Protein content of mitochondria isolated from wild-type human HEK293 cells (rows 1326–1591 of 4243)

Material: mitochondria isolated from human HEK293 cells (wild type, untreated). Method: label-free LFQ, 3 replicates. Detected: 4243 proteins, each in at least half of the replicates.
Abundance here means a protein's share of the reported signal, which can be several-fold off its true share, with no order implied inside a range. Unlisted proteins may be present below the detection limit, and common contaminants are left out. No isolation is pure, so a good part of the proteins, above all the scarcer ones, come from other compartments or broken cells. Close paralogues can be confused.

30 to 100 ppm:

| gene name | accession | description | usual location |
| --- | --- | --- | --- |
| ABCB1 | P08183 | ATP-dependent translocase ABCB1 | cell membrane and apical cell membrane |
| ABCF1 | Q8NE71 | ATP-binding cassette sub-family F member 1 | cytoplasm and nucleus |
| ACADS | P16219 | Short-chain specific acyl-CoA dehydrogenase, mitochondrial | mitochondrion |
| ACP2 | P11117 | Lysosomal acid phosphatase | lysosome |
| ADD2 | P35612 | Beta-adducin | cytoplasm and cytoskeleton |
| ADD3 | Q9UEY8 | Gamma-adducin | cytoplasm and cytoskeleton |
| ADGRL2 | O95490 | Adhesion G protein-coupled receptor L2 | postsynaptic cell membrane |
| ADSS2 | P30520 | Adenylosuccinate synthetase isozyme 2 | cytoplasm and mitochondrion |
| AKR7A2 | O43488 | Aflatoxin B1 aldehyde reductase member 2 | mitochondrion and Golgi |
| ALAS1 | P13196 | 5-aminolevulinate synthase, non-specific, mitochondrial | mitochondrion |
| ALDH1A2 | O94788 | Retinal dehydrogenase 2 | cytoplasm |
| ALDH1L2 | Q3SY69 | Mitochondrial 10-formyltetrahydrofolate dehydrogenase | mitochondrion |
| AP1M1 | Q9BXS5 | AP-1 complex subunit mu-1 | Golgi and cytoplasmic vesicle |
| AP3B1 | O00203 | AP-3 complex subunit beta-1 | cytoplasmic vesicle and clathrin-coated vesicle membrane |
| ARPC1A | Q92747 | Actin-related protein 2/3 complex subunit 1A | cytoplasm and cytoskeleton |
| ARPC4 | P59998 | Actin-related protein 2/3 complex subunit 4 | cytoplasm and cytoskeleton |
| ASNS | P08243 | Asparagine synthetase [glutamine-hydrolyzing] |  |
| ATP11C | Q8NB49 | Phospholipid-transporting ATPase IG | cell membrane and endoplasmic reticulum |
| ATP2B4 | P23634 | Plasma membrane calcium-transporting ATPase 4 | cell membrane and cell projection |
| ATP6AP2 | O75787 | Renin receptor | endoplasmic reticulum and lysosome |
| ATP6V0D1 | P61421 | V-type proton ATPase subunit d 1 | membrane and lysosome |
| ATP6V1H | Q9UI12 | V-type proton ATPase subunit H | cytoplasmic vesicle and clathrin-coated vesicle membrane |
| BAIAP2 | Q9UQB8 | BAR/IMD domain-containing adapter protein 2 | cytoplasm and membrane |
| BASP1 | P80723 | Brain acid soluble protein 1 | cell membrane and cell projection |
| BCAS2 | O75934 | Pre-mRNA-splicing factor SPF27 | nucleus and nucleolus |
| C8orf82 | Q6P1X6 | UPF0598 protein C8orf82 |  |
| CAP1 | Q01518 | Adenylyl cyclase-associated protein 1 | cell membrane |
| CD47 | Q08722 | Leukocyte surface antigen CD47 | cell membrane |
| CD59 | P13987 | CD59 glycoprotein | cell membrane and secreted |
| CDK5RAP3 | Q96JB5 | CDK5 regulatory subunit-associated protein 3 | endoplasmic reticulum and cytoplasm |
| CDKAL1 | Q5VV42 | Threonylcarbamoyladenosine tRNA methylthiotransferase | endoplasmic reticulum |
| CHCHD5 | Q9BSY4 | Coiled-coil-helix-coiled-coil-helix domain-containing protein 5 | mitochondrion |
| CHDH | Q8NE62 | Choline dehydrogenase, mitochondrial | mitochondrion |
| CHORDC1 | Q9UHD1 | Cysteine and histidine-rich domain-containing protein 1 |  |
| CISD2 | Q8N5K1 | CDGSH iron-sulfur domain-containing protein 2 | endoplasmic reticulum and mitochondrion |
| CLIC1 | O00299 | Chloride intracellular channel protein 1 | nucleus and cytoplasm |
| CLINT1 | Q14677 | Clathrin interactor 1 | cytoplasm and perinuclear region |
| CLN6 | Q9NWW5 | Ceroid-lipofuscinosis neuronal protein 6 | endoplasmic reticulum |
| CLPTM1L | Q96KA5 | Lipid scramblase CLPTM1L | endoplasmic reticulum |
| COA1 | Q9GZY4 | Cytochrome c oxidase assembly factor 1 homolog | mitochondrion |
| COASY | Q13057 | Bifunctional coenzyme A synthase | cytoplasm and mitochondrion |
| COPA | P53621 | Coatomer subunit alpha | cytoplasm and Golgi |
| COQ9 | O75208 | Ubiquinone biosynthesis protein COQ9, mitochondrial | mitochondrion |
| CREG1 | O75629 | Protein CREG1 | secreted |
| CSK | P41240 | Tyrosine-protein kinase CSK | cytoplasm and cell membrane |
| CSNK1G3 | Q9Y6M4 | Casein kinase I isoform gamma-3 | cytoplasm |
| CSNK2B | P67870 | Casein kinase II subunit beta | nucleus |
| CTSA | P10619 | Lysosomal protective protein | lysosome |
| CTTN | Q14247 | Src substrate cortactin | cytoplasm and cytoskeleton |
| DAG1 | Q14118 | Dystroglycan 1 | secreted and extracellular space |
| DAZAP1 | Q96EP5 | DAZ-associated protein 1 | cytoplasm and nucleus |
| DEGS1 | O15121 | Sphingolipid delta(4)-desaturase DES1 | mitochondrion and endoplasmic reticulum |
| DHRS7 | Q9Y394 | Dehydrogenase/reductase SDR family member 7 | endoplasmic reticulum |
| DIP2B | Q9P265 | Disco-interacting protein 2 homolog B | cell projection and dendrite |
| DKC1 | O60832 | H/ACA ribonucleoprotein complex subunit DKC1 | nucleus and nucleolus |
| DNAJA1 | P31689 | DnaJ homolog subfamily A member 1 | membrane and cytoplasm |
| DNAJC10 | Q8IXB1 | DnaJ homolog subfamily C member 10 | endoplasmic reticulum |
| DNAJC9 | Q8WXX5 | DnaJ homolog subfamily C member 9 | nucleus and cytoplasm |
| DOCK7 | Q96N67 | Dedicator of cytokinesis protein 7 | cell projection and axon |
| DPYSL2 | Q16555 | Dihydropyrimidinase-related protein 2 | cytoplasm and cytosol |
| DSTN | P60981 | Destrin |  |
| DYNLRB1 | Q9NP97 | Dynein light chain roadblock-type 1 | cytoplasm and cytoskeleton |
| ECHDC1 | Q9NTX5 | Ethylmalonyl-CoA decarboxylase | cytoplasm and cytosol |
| EEF1E1 | O43324 | Eukaryotic translation elongation factor 1 epsilon-1 | cytoplasm and cytosol |
| EIF1 | P41567 | Eukaryotic translation initiation factor 1 | cytoplasm |
| EIF1AX/EIF1AY | P47813 | Eukaryotic translation initiation factor 1A, X-chromosomal | cytoplasm |
| EIF2S1 | P05198 | Eukaryotic translation initiation factor 2 subunit 1 | cytoplasm and stress granule |
| EIF3E | P60228 | Eukaryotic translation initiation factor 3 subunit E | cytoplasm and nucleus |
| EIF3I | Q13347 | Eukaryotic translation initiation factor 3 subunit I | cytoplasm |
| EIF3L | Q9Y262 | Eukaryotic translation initiation factor 3 subunit L | cytoplasm |
| EMC3 | Q9P0I2 | ER membrane protein complex subunit 3 | endoplasmic reticulum |
| EMC8 | O43402 | ER membrane protein complex subunit 8 | endoplasmic reticulum |
| ENPEP | Q07075 | Glutamyl aminopeptidase | cell membrane |
| ENPP1 | P22413 | Ectonucleotide pyrophosphatase/phosphodiesterase family member 1 | cell membrane and basolateral cell membrane |
| EPCAM | P16422 | Epithelial cell adhesion molecule | lateral cell membrane and cell junction |
| EPPK1 | P58107 | Epiplakin | cytoplasm and cytoskeleton |
| EPS15L1 | Q9UBC2 | Epidermal growth factor receptor substrate 15-like 1 | cell membrane and nucleus |
| ERBIN | Q96RT1 | Erbin | cell junction and hemidesmosome |
| ERH | P84090 | Enhancer of rudimentary homolog | nucleus |
| ETHE1 | O95571 | Persulfide dioxygenase ETHE1, mitochondrial | cytoplasm and nucleus |
| EXOC7 | Q9UPT5 | Exocyst complex component 7 | cytoplasm and cytosol |
| FARSA | Q9Y285 | Phenylalanine--tRNA ligase alpha subunit | cytoplasm |
| FARSB | Q9NSD9 | Phenylalanine--tRNA ligase beta subunit | cytoplasm |
| FASTKD1 | Q53R41 | FAST kinase domain-containing protein 1, mitochondrial | mitochondrion |
| FASTKD3 | Q14CZ7 | FAST kinase domain-containing protein 3, mitochondrial | mitochondrion |
| FDPS | P14324 | Farnesyl pyrophosphate synthase | cytoplasm |
| FHL1 | Q13642 | Four and a half LIM domains protein 1 | cytoplasm and nucleus |
| FOXRED1 | Q96CU9 | FAD-dependent oxidoreductase domain-containing protein 1 | mitochondrion |
| FUBP1 | Q96AE4 | Far upstream element-binding protein 1 | nucleus |
| FUBP3 | Q96I24 | Far upstream element-binding protein 3 | nucleus |
| FXN | Q16595 | Frataxin, mitochondrial | mitochondrion and cytoplasm |
| G6PD | P11413 | Glucose-6-phosphate 1-dehydrogenase | cytoplasm and cytosol |
| GCAT | O75600 | 2-amino-3-ketobutyrate coenzyme A ligase, mitochondrial | mitochondrion and nucleus |
| GNAI1 | P63096 | Guanine nucleotide-binding protein G(i) subunit alpha-1 | nucleus and cytoplasm |
| GOLPH3 | Q9H4A6 | Golgi phosphoprotein 3 | Golgi and mitochondrion |
| GPC4 | O75487 | Glypican-4 | cell membrane and secreted |
| GRAMD1A | Q96CP6 | Protein Aster-A | endoplasmic reticulum and cell membrane |
| GRB2 | P62993 | Growth factor receptor-bound protein 2 | nucleus and cytoplasm |
| GSPT1 | P15170 | Eukaryotic peptide chain release factor GTP-binding subunit ERF3A |  |
| GSR | P00390 | Glutathione reductase, mitochondrial | mitochondrion and cytoplasm |
| HEBP1 | Q9NRV9 | Heme-binding protein 1 | cytoplasm |
| HINT3 | Q9NQE9 | Adenosine 5'-monophosphoramidase HINT3 | cytoplasm and nucleus |
| HIP1R | O75146 | Huntingtin-interacting protein 1-related protein | cytoplasm and perinuclear region |
| HLA-B | P01889 | HLA class I histocompatibility antigen, B alpha chain | cell membrane and endoplasmic reticulum |
| HM13 | Q8TCT9 | Signal peptide peptidase | endoplasmic reticulum and membrane |
| HMGA1 | P17096 | High mobility group protein HMG-I/HMG-Y | nucleus and chromosome |
| HMGB3 | O15347 | High mobility group protein B3 | nucleus and chromosome |
| HNRNPH3 | P31942 | Heterogeneous nuclear ribonucleoprotein H3 | nucleus |
| HNRNPUL1 | Q9BUJ2 | Heterogeneous nuclear ribonucleoprotein U-like protein 1 | nucleus |
| HSCB | Q8IWL3 | Iron-sulfur cluster co-chaperone protein HscB | cytoplasm and mitochondrion |
| HSDL1 | Q3SXM5 | Inactive hydroxysteroid dehydrogenase-like protein 1 | mitochondrion |
| HSP90AB2P | Q58FF8 | Putative heat shock protein HSP 90-beta 2 | cytoplasm |
| HSPH1 | Q92598 | Heat shock protein 105 kDa | cytoplasm |
| HTATIP2 | Q9BUP3 | Protein HTATIP2 | cytoplasm |
| IGF1R | P08069 | Insulin-like growth factor 1 receptor | cell membrane |
| IGF2BP2 | Q9Y6M1 | Insulin-like growth factor 2 mRNA-binding protein 2 | nucleus and cytoplasm |
| ILK | Q13418 | Scaffold protein ILK | cell junction and focal adhesion |
| IMPDH2 | P12268 | Inosine-5'-monophosphate dehydrogenase 2 | cytoplasm and nucleus |
| ISCA1 | Q9BUE6 | Iron-sulfur cluster assembly 1 homolog, mitochondrial | mitochondrion |
| ISCU | Q9H1K1 | Iron-sulfur cluster assembly enzyme ISCU | mitochondrion and cytoplasm |
| ITGA2 | P17301 | Integrin alpha-2 | membrane |
| KIDINS220 | Q9ULH0 | Kinase D-interacting substrate of 220 kDa | membrane and late endosome |
| KYAT3 | Q6YP21 | Kynurenine--oxoglutarate transaminase 3 |  |
| LAMTOR2 | Q9Y2Q5 | Ragulator complex protein LAMTOR2 | late endosome membrane and lysosome |
| LAMTOR5 | O43504 | Ragulator complex protein LAMTOR5 | lysosome and cytoplasm |
| LARP1 | Q6PKG0 | La-related protein 1 | cytoplasm and cytoplasmic granule |
| LEMD2 | Q8NC56 | LEM domain-containing protein 2 | nucleus and cytoplasm |
| LRRC47 | Q8N1G4 | Leucine-rich repeat-containing protein 47 |  |
| LYPLAL1 | Q5VWZ2 | Lysophospholipase-like protein 1 | cytoplasm and cytosol |
| LYRM2 | Q9NU23 | LYR motif-containing protein 2 | mitochondrion |
| M6PR | P20645 | Cation-dependent mannose-6-phosphate receptor | lysosome |
| MALSU1 | Q96EH3 | Mitochondrial assembly of ribosomal large subunit protein 1 | mitochondrion |
| MAN2A1 | Q16706 | Alpha-mannosidase 2 | Golgi |
| MARCHF5 | Q9NX47 | E3 ubiquitin-protein ligase MARCHF5 | mitochondrion and endoplasmic reticulum |
| METTL15 | A6NJ78 | 12S rRNA N(4)-cytidine methyltransferase METTL15 | mitochondrion |
| MGST1 | P10620 | Microsomal glutathione S-transferase 1 | endoplasmic reticulum and mitochondrion |
| MPZL1 | O95297 | Myelin protein zero-like protein 1 | membrane |
| MRPL34 | Q9BQ48 | Large ribosomal subunit protein bL34m | mitochondrion |
| MRPL35 | Q9NZE8 | Large ribosomal subunit protein bL35m | mitochondrion |
| MRPL42 | Q9Y6G3 | Large ribosomal subunit protein mL42 | mitochondrion |
| MRPL51 | Q4U2R6 | Large ribosomal subunit protein mL51 | mitochondrion |
| MRPS14 | O60783 | Small ribosomal subunit protein uS14m | mitochondrion |
| MRPS18C | Q9Y3D5 | Small ribosomal subunit protein bS18m | mitochondrion |
| MT-ND1 | P03886 | NADH-ubiquinone oxidoreductase chain 1 | mitochondrion |
| MTERF4 | Q7Z6M4 | Transcription termination factor 4, mitochondrial | mitochondrion |
| NACA | E9PAV3 | Nascent polypeptide-associated complex subunit alpha, muscle-specific form | cytoplasm and nucleus |
| NCAM1 | P13591 | Neural cell adhesion molecule 1 | cell membrane and secreted |
| NDC1 | Q9BTX1 | Nucleoporin NDC1 | nucleus and nuclear pore complex |
| NDRG1 | Q92597 | Protein NDRG1 | cytoplasm and cytosol |
| NDUFAF5 | Q5TEU4 | Arginine-hydroxylase NDUFAF5, mitochondrial | mitochondrion |
| NEU1 | Q99519 | Sialidase-1 | lysosome and cell membrane |
| NFXL1 | Q6ZNB6 | NF-X1-type zinc finger protein NFXL1 | membrane |
| NHERF1 | O14745 | Na(+)/H(+) exchange regulatory cofactor NHE-RF1 | cytoplasm and apical cell membrane |
| NOTCH2 | Q04721 | Neurogenic locus notch homolog protein 2 | cell membrane and nucleus |
| NRP1 | O14786 | Neuropilin-1 | secreted and mitochondrion |
| NSUN4 | Q96CB9 | 5-cytosine rRNA methyltransferase NSUN4 | mitochondrion |
| NTPCR | Q9BSD7 | Cancer-related nucleoside-triphosphatase |  |
| NUBPL | Q8TB37 | Iron-sulfur cluster transfer protein NUBPL | mitochondrion |
| NUDC | Q9Y266 | Nuclear migration protein nudC | cytoplasm and cytoskeleton |
| NUMA1 | Q14980 | Nuclear mitotic apparatus protein 1 | nucleus and nucleoplasm |
| NUP188 | Q5SRE5 | Nucleoporin NUP188 | nucleus and nuclear pore complex |
| NUP62 | P37198 | Nuclear pore glycoprotein p62 | nucleus and nuclear pore complex |
| OCIAD2 | Q56VL3 | OCIA domain-containing protein 2 | endosome and mitochondrion |
| OSBPL9 | Q96SU4 | Oxysterol-binding protein-related protein 9 | late endosome membrane and Golgi |
| OSGEPL1 | Q9H4B0 | tRNA N6-adenosine threonylcarbamoyltransferase, mitochondrial | mitochondrion |
| P4HA2 | O15460 | Prolyl 4-hydroxylase subunit alpha-2 | endoplasmic reticulum |
| PACSIN3 | Q9UKS6 | Protein kinase C and casein kinase substrate in neurons protein 3 | cytoplasm and cell membrane |
| PAK4 | O96013 | Serine/threonine-protein kinase PAK 4 | cytoplasm |
| PDF | Q9HBH1 | Peptide deformylase, mitochondrial | mitochondrion |
| PDSS1 | Q5T2R2 | All trans-polyprenyl-diphosphate synthase PDSS1 | mitochondrion |
| PDSS2 | Q86YH6 | All trans-polyprenyl-diphosphate synthase PDSS2 | mitochondrion |
| PEX14 | O75381 | Peroxisomal membrane protein PEX14 | peroxisome |
| PIGS | Q96S52 | GPI-anchor transamidase component PIGS | endoplasmic reticulum |
| PIGT | Q969N2 | GPI-anchor transamidase component PIGT | endoplasmic reticulum |
| PLGRKT | Q9HBL7 | Plasminogen receptor (KT) | cell membrane |
| PLOD2 | O00469 | Procollagen-lysine,2-oxoglutarate 5-dioxygenase 2 | rough endoplasmic reticulum membrane |
| PLXNA1 | Q9UIW2 | Plexin-A1 | cell membrane |
| PON2 | Q15165 | Serum paraoxonase/arylesterase 2 | membrane |
| PREB | Q9HCU5 | Guanine nucleotide-exchange factor SEC12 | endoplasmic reticulum and nucleus |
| PRKACA | P17612 | cAMP-dependent protein kinase catalytic subunit alpha | cytoplasm and cell membrane |
| PROCR | Q9UNN8 | Endothelial protein C receptor | membrane |
| PRPS1 | P60891 | Ribose-phosphate pyrophosphokinase 1 |  |
| PSAT1 | Q9Y617 | Phosphoserine aminotransferase |  |
| PTP4A2 | Q12974 | Protein tyrosine phosphatase type IVA 2 | cell membrane and early endosome |
| PTPMT1 | Q8WUK0 | Phosphatidylglycerophosphatase and protein-tyrosine phosphatase 1 | mitochondrion |
| PTPRG | P23470 | Receptor-type tyrosine-protein phosphatase gamma | membrane |
| PVR | P15151 | Poliovirus receptor | cell membrane and secreted |
| QTRT2 | Q9H974 | Queuine tRNA-ribosyltransferase accessory subunit 2 | cytoplasm and mitochondrion |
| RBM14 | Q96PK6 | RNA-binding protein 14 | nucleus and nucleolus |
| RDH14 | Q9HBH5 | Retinol dehydrogenase 14 |  |
| RFC3 | P40938 | Replication factor C subunit 3 | nucleus |
| RIDA | P52758 | 2-iminobutanoate/2-iminopropanoate deaminase | cytoplasm and nucleus |
| RMND1 | Q9NWS8 | Required for meiotic nuclear division protein 1 homolog | mitochondrion |
| RP2 | O75695 | Protein XRP2 | cell membrane and cell projection |
| RPL29 | P47914 | Large ribosomal subunit protein eL29 | cytoplasm |
| RPS24 | P62847 | Small ribosomal subunit protein eS24 | cytoplasm and nucleus |
| RPS26/RPS26P11 | P62854 | Small ribosomal subunit protein eS26 | cytoplasm and cytosol |
| RPS27 | P42677 | Small ribosomal subunit protein eS27 | cytoplasm and nucleus |
| RPS29 | P62273 | Small ribosomal subunit protein uS14 | cytoplasm and cytosol |
| RRAS2 | P62070 | Ras-related protein R-Ras2 | cell membrane and Golgi |
| RSL1D1 | O76021 | Ribosomal L1 domain-containing protein 1 | nucleus and nucleolus |
| RTN3 | O95197 | Reticulon-3 | endoplasmic reticulum and Golgi |
| RTRAF | Q9Y224 | RNA transcription, translation and transport factor protein | nucleus and cytoplasm |
| SAFB | Q15424 | Scaffold attachment factor B1 | nucleus |
| SCPEP1 | Q9HB40 | Retinoid-inducible serine carboxypeptidase | secreted |
| SDF2L1 | Q9HCN8 | Stromal cell-derived factor 2-like protein 1 | endoplasmic reticulum |
| SEC11A | P67812 | Signal peptidase complex catalytic subunit SEC11A | endoplasmic reticulum |
| SEC23A | Q15436 | Protein transport protein Sec23A | cytoplasmic vesicle and copii-coated vesicle membrane |
| SEC24C | P53992 | Protein transport protein Sec24C | cytoplasmic vesicle and copii-coated vesicle membrane |
| SEH1L | Q96EE3 | Nucleoporin SEH1 | chromosome and centromere |
| SFXN2 | Q96NB2 | Sideroflexin-2 | mitochondrion |
| SKP1 | P63208 | S-phase kinase-associated protein 1 |  |
| SLC25A32 | Q9H2D1 | Solute carrier family 25 member 32 | mitochondrion |
| SLC27A4 | Q6P1M0 | Long-chain fatty acid transport protein 4 | endoplasmic reticulum |
| SLC30A9 | Q6PML9 | Proton-coupled zinc antiporter SLC30A9, mitochondrial | mitochondrion and nucleus |
| SLC38A1 | Q9H2H9 | Sodium-coupled neutral amino acid symporter 1 | cell membrane |
| SLC38A2 | Q96QD8 | Sodium-coupled neutral amino acid symporter 2 | cell membrane |
| SMC2 | O95347 | Structural maintenance of chromosomes protein 2 | nucleus and cytoplasm |
| SMC4 | Q9NTJ3 | Structural maintenance of chromosomes protein 4 | nucleus and cytoplasm |
| SNAP23 | O00161 | Synaptosomal-associated protein 23 | cell membrane and synapse |
| SNRNP70 | P08621 | U1 small nuclear ribonucleoprotein 70 kDa | nucleus and nucleoplasm |
| SOAT1 | P35610 | Sterol O-acyltransferase 1 | endoplasmic reticulum |
| SPG7 | Q9UQ90 | Mitochondrial inner membrane m-AAA protease component paraplegin | mitochondrion |
| SQOR | Q9Y6N5 | Sulfide:quinone oxidoreductase, mitochondrial | mitochondrion |
| SRCAP | Q6ZRS2 | Helicase SRCAP | nucleus |
| SRP9 | P49458 | Signal recognition particle 9 kDa protein | cytoplasm |
| SRSF1 | Q07955 | Serine/arginine-rich splicing factor 1 | cytoplasm and nucleus |
| SRSF3 | P84103 | Serine/arginine-rich splicing factor 3 | nucleus and cytoplasm |
| STIM1 | Q13586 | Stromal interaction molecule 1 | cell membrane and endoplasmic reticulum |
| STUB1 | Q9UNE7 | E3 ubiquitin-protein ligase CHIP | cytoplasm and nucleus |
| STX12 | Q86Y82 | Syntaxin-12 | endosome membrane and Golgi |
| STX4 | Q12846 | Syntaxin-4 | cell membrane and cell projection |
| SUMF2 | Q8NBJ7 | Inactive C-alpha-formylglycine-generating enzyme 2 | endoplasmic reticulum |
| SUMO1/SUMO1P1 | P63165 | Small ubiquitin-related modifier 1 | nucleus and cytoplasm |
| SUPT16H | Q9Y5B9 | FACT complex subunit SPT16 | nucleus and chromosome |
| SURF4 | O15260 | Surfeit locus protein 4 | endoplasmic reticulum and Golgi |
| TBC1D10B | Q4KMP7 | TBC1 domain family member 10B | cytoplasm and cell membrane |
| TCERG1 | O14776 | Transcription elongation regulator 1 | nucleus |
| TDRKH | Q9Y2W6 | Tudor and KH domain-containing protein | cytoplasm and mitochondrion |
| THEM6 | Q8WUY1 | Protein THEM6 | secreted |
| TIMM17B | O60830 | Mitochondrial import inner membrane translocase subunit Tim17-B | mitochondrion |
| TMED5 | Q9Y3A6 | Transmembrane emp24 domain-containing protein 5 | endoplasmic reticulum and Golgi |
| TMEM97 | Q5BJF2 | Sigma intracellular receptor 2 | rough endoplasmic reticulum membrane and nucleus |
| TMLHE | Q9NVH6 | Trimethyllysine dioxygenase, mitochondrial | mitochondrion |
| TOMM5 | Q8N4H5 | Mitochondrial import receptor subunit TOM5 homolog | mitochondrion |
| TOR1A | O14656 | Torsin-1A | endoplasmic reticulum and nucleus |
| TOR1AIP1 | Q5JTV8 | Torsin-1A-interacting protein 1 | nucleus |
| TPBG | Q13641 | Trophoblast glycoprotein | cell membrane |
| TPD52L2 | O43399 | Tumor protein D54 |  |
| TPP1 | O14773 | Tripeptidyl-peptidase 1 | lysosome and melanosome |
| TPT1 | P13693 | Translationally-controlled tumor protein | cytoplasm |
| TRUB1 | Q8WWH5 | Pseudouridylate synthase TRUB1 | nucleus and cytoplasm |
| TRUB2 | O95900 | Pseudouridylate synthase TRUB2, mitochondrial | mitochondrion |
| TSPAN6 | O43657 | Tetraspanin-6 | membrane |
| TTYH3 | Q9C0H2 | Protein tweety homolog 3 | cell membrane |
| TUBB8/TUBB8B | Q3ZCM7 | Tubulin beta-8 chain | cytoplasm and cytoskeleton |
| TYSND1 | Q2T9J0 | Peroxisomal leader peptide-processing protease | peroxisome |
| UBE2G2 | P60604 | Ubiquitin-conjugating enzyme E2 G2 | endoplasmic reticulum and lipid droplet |
| UBE2L3 | P68036 | Ubiquitin-conjugating enzyme E2 L3 | nucleus and cytoplasm |
| UFSP2 | Q9NUQ7 | Ufm1-specific protease 2 | endoplasmic reticulum and cytoplasm |
| UNG | P13051 | Uracil-DNA glycosylase | mitochondrion and nucleus |
| USP30 | Q70CQ3 | Ubiquitin carboxyl-terminal hydrolase 30 | mitochondrion |
| VAMP3 | Q15836 | Vesicle-associated membrane protein 3 | early endosome membrane and recycling endosome membrane |
| VAMP7 | P51809 | Vesicle-associated membrane protein 7 | cytoplasmic vesicle and secretory vesicle membrane |
| VARS1 | P26640 | Valine--tRNA ligase |  |
| VPS29 | Q9UBQ0 | Vacuolar protein sorting-associated protein 29 | cytoplasm and membrane |